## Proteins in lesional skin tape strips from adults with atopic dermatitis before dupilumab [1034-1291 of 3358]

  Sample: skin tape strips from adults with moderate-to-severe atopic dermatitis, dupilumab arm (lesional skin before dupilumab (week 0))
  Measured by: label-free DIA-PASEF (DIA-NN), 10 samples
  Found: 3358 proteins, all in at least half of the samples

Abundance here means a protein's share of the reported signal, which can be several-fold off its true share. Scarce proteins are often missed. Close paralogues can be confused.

YARS1 (Tyrosine--tRNA ligase, cytoplasmic): 72 ppm, seen in 8 of 10; RPL35A (Large ribosomal subunit protein eL33): 72 ppm, seen in 8 of 10; TOM1L2 (TOM1-like protein 2): 71 ppm, seen in 8 of 10; HECTD1 (E3 ubiquitin-protein ligase HECTD1): 71 ppm; GANAB (Neutral alpha-glucosidase AB): 71 ppm, seen in 9 of 10; COPB1 (Coatomer subunit beta): 71 ppm, seen in 9 of 10; TXNL1 (Thioredoxin-like protein 1): 71 ppm, seen in 8 of 10; TTLL12 (Tubulin--tyrosine ligase-like protein 12): 71 ppm, seen in 9 of 10.
EIF3M (Eukaryotic translation initiation factor 3 subunit M): 71 ppm, seen in 9 of 10; COPG1 (Coatomer subunit gamma-1): 71 ppm, seen in 8 of 10; ACER1 (Alkaline ceramidase 1): 71 ppm; UBL3 (Ubiquitin-like protein 3): 71 ppm; WDR36 (WD repeat-containing protein 36): 71 ppm, seen in 9 of 10; KCTD4 (BTB/POZ domain-containing protein KCTD4): 71 ppm; KRT75 (Keratin, type II cytoskeletal 75): 71 ppm, seen in 8 of 10; GPX4 (Phospholipid hydroperoxide glutathione peroxidase GPX4): 71 ppm.
ARF5 (ADP-ribosylation factor 5): 71 ppm; SYNE2 (Nesprin-2): 71 ppm, seen in 8 of 10; UBE2L3 (Ubiquitin-conjugating enzyme E2 L3): 70 ppm, seen in 8 of 10; FH (Fumarate hydratase, mitochondrial): 70 ppm, seen in 9 of 10; USP15 (Ubiquitin carboxyl-terminal hydrolase 15): 70 ppm, seen in 9 of 10; PLD2 (Phospholipase D2): 70 ppm; PPP2CB (Serine/threonine-protein phosphatase 2A catalytic subunit beta isoform): 70 ppm, seen in 8 of 10; STX4 (Syntaxin-4): 70 ppm.
PI4K2A (Phosphatidylinositol 4-kinase type 2-alpha): 70 ppm; CES4A (Carboxylesterase 4A): 70 ppm; UQCRC2 (Cytochrome b-c1 complex subunit 2, mitochondrial): 70 ppm, seen in 8 of 10; MAN2B1 (Lysosomal alpha-mannosidase): 70 ppm; CLPTM1 (Putative lipid scramblase CLPTM1): 70 ppm, seen in 9 of 10; FAHD1 (Oxaloacetate tautomerase FAHD1, mitochondrial): 70 ppm; PSMD1 (26S proteasome non-ATPase regulatory subunit 1): 69 ppm, seen in 8 of 10; RCC2 (Protein RCC2): 69 ppm, seen in 9 of 10.
DUOX1 (Dual oxidase 1): 69 ppm; DNAJB1 (DnaJ homolog subfamily B member 1): 69 ppm, seen in 8 of 10; GPX3 (Glutathione peroxidase 3): 69 ppm, seen in 8 of 10; ADK (Adenosine kinase): 69 ppm, seen in 9 of 10; TPM2 (Tropomyosin beta chain): 69 ppm, seen in 8 of 10; KRAS (GTPase KRas): 69 ppm; BLVRA (Biliverdin reductase A): 69 ppm; DEFB4A (Defensin beta 4A): 69 ppm, seen in 9 of 10.
DHRS11 (Dehydrogenase/reductase SDR family member 11): 69 ppm; UNC45A (Protein unc-45 homolog A): 69 ppm, seen in 9 of 10; MAT2B (Methionine adenosyltransferase 2 subunit beta): 69 ppm, seen in 9 of 10; SNRPD2 (Small nuclear ribonucleoprotein Sm D2): 68 ppm, seen in 9 of 10; RAB9A (Ras-related protein Rab-9A): 68 ppm, seen in 9 of 10; ATP5PO (ATP synthase peripheral stalk subunit OSCP, mitochondrial): 68 ppm, seen in 9 of 10; PMVK (Phosphomevalonate kinase): 68 ppm, seen in 9 of 10; PSMC6 (26S proteasome regulatory subunit 10B): 68 ppm, seen in 9 of 10.
NRM (Nurim): 68 ppm, seen in 9 of 10; LDHB (L-lactate dehydrogenase B chain): 68 ppm; VKORC1L1 (Vitamin K epoxide reductase complex subunit 1-like protein 1): 68 ppm; ORM2 (Alpha-1-acid glycoprotein 2): 68 ppm, seen in 8 of 10; PAXX (Protein PAXX): 67 ppm, seen in 9 of 10; MAPK14 (Mitogen-activated protein kinase 14): 67 ppm, seen in 9 of 10; UCHL3 (Ubiquitin carboxyl-terminal hydrolase isozyme L3): 67 ppm, seen in 9 of 10; ACLY (ATP-citrate synthase): 67 ppm, seen in 8 of 10.
PITPNA (Phosphatidylinositol transfer protein alpha isoform): 67 ppm, seen in 8 of 10; SERPIND1 (Heparin cofactor 2): 67 ppm, seen in 9 of 10; PPCS (Phosphopantothenate--cysteine ligase): 67 ppm, seen in 8 of 10; PSMD13 (26S proteasome non-ATPase regulatory subunit 13): 67 ppm, seen in 8 of 10; CLINT1 (Clathrin interactor 1): 67 ppm; ADPRS (ADP-ribosylhydrolase ARH3): 67 ppm, seen in 8 of 10; RPS6KA3 (Ribosomal protein S6 kinase alpha-3): 66 ppm, seen in 9 of 10; GALC (Galactocerebrosidase): 66 ppm.
ACO2 (Aconitate hydratase, mitochondrial): 66 ppm, seen in 9 of 10; SSRP1 (FACT complex subunit SSRP1): 66 ppm, seen in 9 of 10; SF3B3 (Splicing factor 3B subunit 3): 66 ppm, seen in 9 of 10; SNAP29 (Synaptosomal-associated protein 29): 66 ppm; EIF3I (Eukaryotic translation initiation factor 3 subunit I): 66 ppm, seen in 8 of 10; CRYAB (Alpha-crystallin B chain): 66 ppm, seen in 9 of 10; BZW1 (eIF5-mimic protein 2): 66 ppm, seen in 9 of 10; EIF2S2 (Eukaryotic translation initiation factor 2 subunit 2): 66 ppm, seen in 8 of 10.
SEC23B (Protein transport protein Sec23B): 66 ppm; MEMO1 (Protein MEMO1): 66 ppm; PRPS2 (Ribose-phosphate pyrophosphokinase 2): 66 ppm, seen in 8 of 10; DHX15 (ATP-dependent RNA helicase DHX15): 66 ppm, seen in 9 of 10; EMC6 (ER membrane protein complex subunit 6): 66 ppm, seen in 9 of 10; TAP2 (Antigen peptide transporter 2): 65 ppm, seen in 8 of 10; ABI1 (Abl interactor 1): 65 ppm, seen in 8 of 10; SELENOT (Thioredoxin reductase-like selenoprotein T): 65 ppm, seen in 9 of 10.
SF3A1 (Splicing factor 3A subunit 1): 65 ppm; STAT3 (Signal transducer and activator of transcription 3): 65 ppm, seen in 9 of 10; TMEM45B (Transmembrane protein 45B): 65 ppm, seen in 9 of 10; DPYD (Dihydropyrimidine dehydrogenase [NADP(+)]): 65 ppm, seen in 8 of 10; MARS1 (Methionine--tRNA ligase, cytoplasmic): 65 ppm, seen in 9 of 10; CTSL (Procathepsin L): 65 ppm, seen in 9 of 10; SH3GL1 (Endophilin-A2): 65 ppm, seen in 9 of 10; GLRX3 (Glutaredoxin-3): 65 ppm, seen in 8 of 10.
FAH (Fumarylacetoacetase): 65 ppm; RALY (RNA-binding protein Raly): 65 ppm, seen in 9 of 10; IFI16 (Gamma-interferon-inducible protein 16): 64 ppm, seen in 9 of 10; STK10 (Serine/threonine-protein kinase 10): 64 ppm, seen in 9 of 10; ALDH16A1 (Aldehyde dehydrogenase family 16 member A1): 64 ppm; SNX9 (Sorting nexin-9): 64 ppm, seen in 8 of 10; GNA13 (Guanine nucleotide-binding protein subunit alpha-13): 64 ppm; LAP3 (Cytosol aminopeptidase): 64 ppm.
SRP9 (Signal recognition particle 9 kDa protein): 64 ppm, seen in 9 of 10; C8A (Complement component C8 alpha chain): 64 ppm, seen in 8 of 10; NPC1 (NPC intracellular cholesterol transporter 1): 64 ppm; DNPEP (Aspartyl aminopeptidase): 64 ppm, seen in 8 of 10; PRPF19 (Pre-mRNA-processing factor 19): 64 ppm, seen in 8 of 10; CD47 (Leukocyte surface antigen CD47): 64 ppm, seen in 9 of 10; BNIPL (Bcl-2/adenovirus E1B 19 kDa-interacting protein 2-like protein): 64 ppm, seen in 9 of 10; GRHPR (Glyoxylate reductase/hydroxypyruvate reductase): 64 ppm, seen in 8 of 10.
NUCB1 (Nucleobindin-1): 64 ppm; OXSR1 (Serine/threonine-protein kinase OSR1): 64 ppm, seen in 9 of 10; PSMC4 (26S proteasome regulatory subunit 6B): 63 ppm, seen in 8 of 10; AP1S1 (AP-1 complex subunit sigma-1A): 63 ppm, seen in 8 of 10; BPIFC (BPI fold-containing family C protein): 63 ppm; SGPL1 (Sphingosine-1-phosphate lyase 1): 63 ppm; NCKAP1 (Nck-associated protein 1): 63 ppm, seen in 9 of 10; VBP1 (Prefoldin subunit 3): 63 ppm, seen in 8 of 10.
SPCS2 (Signal peptidase complex subunit 2): 63 ppm, seen in 9 of 10; PSAT1 (Phosphoserine aminotransferase): 63 ppm, seen in 8 of 10; RABIF (Guanine nucleotide exchange factor MSS4): 63 ppm, seen in 8 of 10; EIF3D (Eukaryotic translation initiation factor 3 subunit D): 63 ppm, seen in 9 of 10; ERO1A (ERO1-like protein alpha): 63 ppm, seen in 8 of 10; H2BC11/H2BC17/H2BC3/… (Histone H2B type 1-J): 63 ppm, seen in 8 of 10; TMED2 (Transmembrane emp24 domain-containing protein 2): 63 ppm; PPP1R7 (Protein phosphatase 1 regulatory subunit 7): 63 ppm, seen in 9 of 10.
SERPINA4 (Kallistatin): 63 ppm; APOBEC3A (DNA dC->dU-editing enzyme APOBEC-3A): 62 ppm, seen in 8 of 10; PLAA (Phospholipase A-2-activating protein): 62 ppm, seen in 9 of 10; CORO1A (Coronin-1A): 62 ppm; TMED5 (Transmembrane emp24 domain-containing protein 5): 62 ppm; PSME2 (Proteasome activator complex subunit 2): 62 ppm, seen in 8 of 10; SEC31A (Protein transport protein Sec31A): 62 ppm, seen in 8 of 10; HSD17B12 (Very-long-chain 3-oxoacyl-CoA reductase): 62 ppm, seen in 9 of 10.
STAP2 (Signal-transducing adaptor protein 2): 62 ppm, seen in 8 of 10; RPL31 (Large ribosomal subunit protein eL31): 62 ppm, seen in 8 of 10; C8G (Complement component C8 gamma chain): 62 ppm, seen in 8 of 10; KRT76 (Keratin, type II cytoskeletal 2 oral): 62 ppm, seen in 8 of 10; NDUFV2 (NADH dehydrogenase [ubiquinone] flavoprotein 2, mitochondrial): 62 ppm, seen in 8 of 10; PRMT5 (Protein arginine N-methyltransferase 5): 62 ppm, seen in 9 of 10; LSS (Lanosterol synthase): 62 ppm; KRT33B (Keratin, type I cuticular Ha3-II): 62 ppm.
TTC39B (Tetratricopeptide repeat protein 39B): 62 ppm, seen in 9 of 10; ACSL1 (Long-chain-fatty-acid--CoA ligase 1): 62 ppm; TPT1 (Translationally-controlled tumor protein): 62 ppm, seen in 9 of 10; HMOX2 (Heme oxygenase 2): 62 ppm, seen in 8 of 10; IST1 (IST1 homolog): 62 ppm; COASY (Bifunctional coenzyme A synthase): 62 ppm, seen in 8 of 10; UGGT1 (UDP-glucose:glycoprotein glucosyltransferase 1): 61 ppm; BANF1 (Barrier-to-autointegration factor): 61 ppm, seen in 9 of 10.
HMGB1P1 (High mobility group protein B1-like 1): 61 ppm, seen in 9 of 10; PTK6 (Protein-tyrosine kinase 6): 61 ppm, seen in 9 of 10; DDX1 (ATP-dependent RNA helicase DDX1): 61 ppm, seen in 8 of 10; ATP5F1C (ATP synthase F(1) complex subunit gamma, mitochondrial): 61 ppm, seen in 9 of 10; PDLIM5 (PDZ and LIM domain protein 5): 61 ppm; VSIG10L (V-set and immunoglobulin domain-containing protein 10-like): 61 ppm; ATP6AP1 (V-type proton ATPase subunit S1): 61 ppm; PPA2 (Inorganic pyrophosphatase 2, mitochondrial): 61 ppm.
PSMB3 (Proteasome subunit beta type-3): 61 ppm; TMEM40 (Transmembrane protein 40): 61 ppm; LAMTOR2 (Ragulator complex protein LAMTOR2): 61 ppm, seen in 8 of 10; VAPA (Vesicle-associated membrane protein-associated protein A): 60 ppm, seen in 8 of 10; MPST (3-mercaptopyruvate sulfurtransferase): 60 ppm, seen in 8 of 10; COX5A (Cytochrome c oxidase subunit 5A, mitochondrial): 60 ppm, seen in 8 of 10; DPYSL2 (Dihydropyrimidinase-related protein 2): 60 ppm, seen in 8 of 10; PRSS22 (Brain-specific serine protease 4): 60 ppm, seen in 9 of 10.
SPCS3 (Signal peptidase complex subunit 3): 60 ppm; APEX1 (DNA repair nuclease/redox regulator APEX1): 60 ppm, seen in 8 of 10; UBE2M (NEDD8-conjugating enzyme Ubc12): 60 ppm; PLA2G4D (Cytosolic phospholipase A2 delta): 60 ppm, seen in 8 of 10; RALA (Ras-related protein Ral-A): 60 ppm; ITGAM (Integrin alpha-M): 60 ppm, seen in 9 of 10; RUVBL1 (RuvB-like 1): 60 ppm, seen in 9 of 10; RPL24 (Large ribosomal subunit protein eL24): 59 ppm, seen in 8 of 10.
WBP2 (WW domain-binding protein 2): 59 ppm; ATP6V1C2 (V-type proton ATPase subunit C 2): 59 ppm; TIMP2 (Metalloproteinase inhibitor 2): 59 ppm; SKP1 (S-phase kinase-associated protein 1): 59 ppm, seen in 8 of 10; SEC24C (Protein transport protein Sec24C): 59 ppm, seen in 9 of 10; TXNDC5 (Thioredoxin domain-containing protein 5): 59 ppm, seen in 9 of 10; RPL34 (Large ribosomal subunit protein eL34): 59 ppm, seen in 8 of 10; PRDX3 (Thioredoxin-dependent peroxide reductase, mitochondrial): 59 ppm.
TUFM (Elongation factor Tu, mitochondrial): 59 ppm, seen in 9 of 10; TXNL4A (Thioredoxin-like protein 4A): 59 ppm; DHCR7 (7-dehydrocholesterol reductase): 58 ppm; CD109 (CD109 antigen): 58 ppm; UBR4 (E3 ubiquitin-protein ligase UBR4): 58 ppm, seen in 8 of 10; HDGF (Hepatoma-derived growth factor): 58 ppm; AGL (Glycogen debranching enzyme): 58 ppm, seen in 9 of 10; GARS1 (Glycine--tRNA ligase): 58 ppm, seen in 9 of 10.
ARAP1 (Arf-GAP with Rho-GAP domain, ANK repeat and PH domain-containing protein 1): 58 ppm, seen in 8 of 10; LACRT (Extracellular glycoprotein lacritin): 58 ppm; KRT74 (Keratin, type II cytoskeletal 74): 58 ppm; PDIA4 (Protein disulfide-isomerase A4): 58 ppm, seen in 9 of 10; CRKL (Crk-like protein): 58 ppm, seen in 8 of 10; DCTN2 (Dynactin subunit 2): 57 ppm, seen in 8 of 10; MAN2A1 (Alpha-mannosidase 2): 57 ppm; ACACA (Acetyl-CoA carboxylase 1): 57 ppm, seen in 8 of 10.
FARSB (Phenylalanine--tRNA ligase beta subunit): 57 ppm, seen in 8 of 10; PAFAH1B3 (Platelet-activating factor acetylhydrolase IB subunit alpha1): 57 ppm, seen in 8 of 10; DCTN3 (Dynactin subunit 3): 57 ppm, seen in 8 of 10; NUDC (Nuclear migration protein nudC): 57 ppm, seen in 9 of 10; TRAP1 (Heat shock protein 75 kDa, mitochondrial): 57 ppm; SEPTIN5 (Septin-5): 57 ppm, seen in 8 of 10; SEMA7A (Semaphorin-7A): 57 ppm; AP2M1 (AP-2 complex subunit mu): 57 ppm.
DEK (Protein DEK): 57 ppm, seen in 9 of 10; BZW2 (eIF5-mimic protein 1): 57 ppm, seen in 8 of 10; UFL1 (E3 UFM1-protein ligase 1): 56 ppm, seen in 9 of 10; CARD18 (Caspase recruitment domain-containing protein 18): 56 ppm; ATP6V1H (V-type proton ATPase subunit H): 56 ppm, seen in 9 of 10; KLK14 (Kallikrein-14): 56 ppm; HPGD (15-hydroxyprostaglandin dehydrogenase [NAD(+)]): 56 ppm, seen in 8 of 10; TMED3 (Transmembrane emp24 domain-containing protein 3): 56 ppm.
AGO1 (Protein argonaute-1): 56 ppm; HDAC1 (Histone deacetylase 1): 56 ppm, seen in 8 of 10; DHRS7B (Dehydrogenase/reductase SDR family member 7B): 56 ppm, seen in 7 of 10; CLIP1 (CAP-Gly domain-containing linker protein 1): 56 ppm, seen in 8 of 10; DCTN1 (Dynactin subunit 1): 56 ppm, seen in 9 of 10; NCL (Nucleolin): 56 ppm, seen in 8 of 10; CBR3 (Carbonyl reductase [NADPH] 3): 56 ppm, seen in 9 of 10; DYNLT3 (Dynein light chain Tctex-type 3): 56 ppm, seen in 9 of 10.
PACSIN2 (Protein kinase C and casein kinase substrate in neurons protein 2): 56 ppm, seen in 9 of 10; EEF1E1 (Eukaryotic translation elongation factor 1 epsilon-1): 56 ppm, seen in 8 of 10; CWH43 (PGAP2-interacting protein): 56 ppm; ECH1 (Delta(3,5)-Delta(2,4)-dienoyl-CoA isomerase, mitochondrial): 56 ppm, seen in 8 of 10; TPPP3 (Tubulin polymerization-promoting protein family member 3): 55 ppm, seen in 9 of 10; GHITM (Growth hormone-inducible transmembrane protein): 55 ppm; DNM1 (Dynamin-1): 55 ppm, seen in 7 of 10; RPS17 (Small ribosomal subunit protein eS17): 55 ppm, seen in 8 of 10.
DUSP14 (Dual specificity protein phosphatase 14): 55 ppm; DYNLT1 (Dynein light chain Tctex-type 1): 55 ppm, seen in 8 of 10; COL4A1 (Collagen alpha-1(IV) chain): 55 ppm, seen in 8 of 10; ARHGDIB (Rho GDP-dissociation inhibitor 2): 55 ppm; IGHV3-49 (Immunoglobulin heavy variable 3-49): 55 ppm, seen in 9 of 10; PTBP1 (Polypyrimidine tract-binding protein 1): 55 ppm, seen in 9 of 10; GART (Trifunctional purine biosynthetic protein adenosine-3): 55 ppm; GYG1 (Glycogenin-1): 55 ppm, seen in 8 of 10.
TSG101 (Tumor susceptibility gene 101 protein): 55 ppm, seen in 9 of 10; HDLBP (Vigilin): 55 ppm, seen in 9 of 10; DRG2 (Developmentally-regulated GTP-binding protein 2): 55 ppm, seen in 8 of 10; ITIH1 (Inter-alpha-trypsin inhibitor heavy chain H1): 55 ppm, seen in 9 of 10; ABCE1 (ATP-binding cassette sub-family E member 1): 55 ppm, seen in 8 of 10; ACTR10 (Actin-related protein 10): 55 ppm, seen in 7 of 10; ELANE (Neutrophil elastase): 55 ppm, seen in 9 of 10; C5 (Complement C5): 55 ppm, seen in 9 of 10.
PLA2G4F (Cytosolic phospholipase A2 zeta): 55 ppm, seen in 8 of 10; ABHD14B (Putative protein-lysine deacylase ABHD14B): 54 ppm; UBXN1 (UBX domain-containing protein 1): 54 ppm, seen in 9 of 10; ATP5PD (ATP synthase peripheral stalk subunit d, mitochondrial): 54 ppm, seen in 8 of 10; PRPF8 (Pre-mRNA-processing-splicing factor 8): 54 ppm, seen in 8 of 10; RPL37A (Large ribosomal subunit protein eL43): 54 ppm; EFHD2 (EF-hand domain-containing protein D2): 54 ppm, seen in 8 of 10; EIF2A (Eukaryotic translation initiation factor 2A): 54 ppm, seen in 9 of 10.
FAM8A1 (Protein FAM8A1): 54 ppm, seen in 9 of 10; PLSCR3 (Phospholipid scramblase 3): 54 ppm; ATP5F1D (ATP synthase F(1) complex subunit delta, mitochondrial): 54 ppm, seen in 8 of 10; PRXL2A (Peroxiredoxin-like 2A): 54 ppm, seen in 8 of 10; EIF3L (Eukaryotic translation initiation factor 3 subunit L): 54 ppm, seen in 9 of 10; CMAS (N-acylneuraminate cytidylyltransferase): 54 ppm, seen in 9 of 10; YWHAH (14-3-3 protein eta): 53 ppm, seen in 8 of 10; HSD17B10 (3-hydroxyacyl-CoA dehydrogenase type-2): 53 ppm.
NKPD1 (NTPase KAP family P-loop domain-containing protein 1): 53 ppm; PLIN3 (Perilipin-3): 53 ppm, seen in 9 of 10.